# Danio rerio scpep1 (Carboxypeptidase)

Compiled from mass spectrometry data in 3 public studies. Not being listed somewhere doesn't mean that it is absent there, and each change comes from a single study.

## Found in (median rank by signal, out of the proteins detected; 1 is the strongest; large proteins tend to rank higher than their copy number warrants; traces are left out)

  larva; no. 2900 of 6000 (1 study)
  larval trunk; no. 3200 of 5700 (1 study)
  PAC2 cells; no. 4200 of 6400 (1 study)